== Phosphoric acid ==

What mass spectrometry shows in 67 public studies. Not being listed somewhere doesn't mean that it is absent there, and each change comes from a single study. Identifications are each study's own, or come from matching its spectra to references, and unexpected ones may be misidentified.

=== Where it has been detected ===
• blood plasma (Homo sapiens)  9 studies
• liver (Mus musculus)  5 studies
• blood serum (Homo sapiens)  3 studies
• blood serum (Mus musculus)  3 studies
• leaf (Lactuca sativa)  2 studies
• skeletal muscle (Mus musculus)  2 studies
• heart (Rattus norvegicus)  2 studies
• blood plasma (Rattus norvegicus)  2 studies
• seedling (Arabidopsis thaliana)  1 study
• shoot (Arabidopsis thaliana)  1 study
• leaf (Arabidopsis thaliana)  1 study
• seedling shoots (Arabidopsis thaliana)  1 study
• cultured cells (Aurantiochytrium limacinum)  1 study
• skeletal muscle (Bos taurus)  1 study
• hypocotyl explant (Brassica napus)  1 study
• cultured cells (Breviolum minutum)  1 study
• biceps femoris muscle (Canis lupus familiaris)  1 study
• long digital extensor muscle (Canis lupus familiaris)  1 study
• cultured cells (Chlamydomonas reinhardtii)  1 study
• larva (Drosophila melanogaster)  1 study
• colonized wood (Exidia glandulosa with Fagus sylvatica)  1 study
• pancreas (Homo sapiens)  1 study
• urine (Homo sapiens)  1 study
• saliva (Homo sapiens)  1 study
• red blood cells (Homo sapiens)  1 study
• red blood cells (Homo sapiens with Babesia divergens)  1 study
• embryo (Hordeum vulgare)  1 study
• brain (Mesocricetus auratus)  1 study
• cultured cells (Microchloropsis gaditana)  1 study
• colonized wood (Mucidula mucida with Fagus sylvatica)  1 study
• bone marrow (Mus musculus)  1 study
• gastrocnemius muscle (Mus musculus)  1 study
• heart (Mus musculus)  1 study
• heart left ventricle (Mus musculus)  1 study
• quadriceps muscle (Mus musculus)  1 study
• soleus muscle (Mus musculus)  1 study
• podocytes (Mus musculus)  1 study
• retina (Mus musculus)  1 study
• retinal pigment epithelium (Mus musculus)  1 study
• cecal contents (Mus musculus)  1 study
• cecal contents (Mus musculus with Eggerthella lenta)  1 study
• large intestine contents (Mus musculus)  1 study
• large intestine contents (Mus musculus with Eggerthella lenta)  1 study
• small intestine contents (Mus musculus)  1 study
• small intestine contents (Mus musculus with Eggerthella lenta)  1 study
• hippocampus (Mus musculus)  1 study
• cortex (Mus musculus)  1 study
• dorsal vagal complex (Mus musculus)  1 study
• leaf (Oryza sativa)  1 study
• whole plant (Oryza sativa)  1 study
• leaf (Panicum maximum)  1 study
• leaf (Populus tremula x Populus tremuloides)  1 study
• brain (Rattus norvegicus)  1 study
• liver (Rattus norvegicus)  1 study
• H9c2 cells (Rattus norvegicus)  1 study
• cultured cells (Salmonella enterica subsp. enterica serovar Typhimurium)  1 study
• ovary (Solanum lycopersicum)  1 study
• seed (Solanum lycopersicum with Solanum pimpinellifolium)  1 study
• cultured cells (Staphylococcus aureus)  1 study
• liver (Sus scrofa)  1 study
• cultured cells (Symbiodinium microadriaticum)  1 study
• root (Thesium chinense)  1 study
• haustorium (Thesium chinense)  1 study

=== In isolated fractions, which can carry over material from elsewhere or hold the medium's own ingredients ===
• HL-1 cells, culture medium (Mus musculus)  2 studies
• egg, polar extract (Apis mellifera)  1 study
• leaf, apoplastic fluid (Arabidopsis thaliana)  1 study
• cultured cells, culture medium (Eggerthella lenta)  1 study
• erythrocyte culture medium, culture medium (Homo sapiens)  1 study
• erythrocyte culture medium, culture medium (Homo sapiens with Babesia divergens)  1 study
• C2C12 myotubes, culture medium (Mus musculus)  1 study

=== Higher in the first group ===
• Tug1 knockdown vs pLKO control [differentiated mouse podocyte cell line cells]: 2.2-fold (n=3)
• nitrogen deficiency vs nitrogen sufficient, both well watered [shoots of Arabidopsis thaliana accession Col-0]: 1.6-fold (n=6)
• nitrogen deficiency vs nitrogen sufficient, both well watered [shoots of Arabidopsis thaliana accession Bur-0]: 2-fold (n=7)
• nitrogen deficiency vs nitrogen sufficient, both well watered [shoots of Arabidopsis thaliana accession Cvi-0]: 3-fold (n=7)

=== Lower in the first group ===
• LPM virulence-inducing medium (20 h) vs LB rich medium [Salmonella Typhimurium ATCC 14028 cells grown in Luria-Bertani medium]: 3.8-fold (n=3)
• antibiotic mix plus Triton X-100 vs untreated [Breviolum minutum cultures (strain RT2) grown in F/2 medium]: 2.4-fold (n=5)
• 2.0% PEG6000 vs no PEG6000 in wild type [leaves of in vitro cultured hybrid aspen T89 shoots]: 1.5-fold (n=5)
• procera mutant vs wild type, 2 days after anthesis, no pollination [ovaries of Micro-Tom tomato plants]: 1.8-fold (n=6)
• Pgc1-alpha overexpression vs Tug1 knockdown alone [differentiated mouse podocyte cell line cells]: 2.4-fold (n=3)
• mild drought vs well watered, both nitrogen sufficient [shoots of Arabidopsis thaliana accession Col-0]: 2.7-fold (n=7)
• combined drought and nitrogen deficiency vs well watered nitrogen sufficient [shoots of Arabidopsis thaliana accession Col-0]: 3.2-fold (n=8)
• mild drought vs well watered, both nitrogen sufficient [shoots of Arabidopsis thaliana accession Bur-0]: 8-fold (n=7)
• combined drought and nitrogen deficiency vs well watered nitrogen sufficient [shoots of Arabidopsis thaliana accession Bur-0]: 2.5-fold (n=7)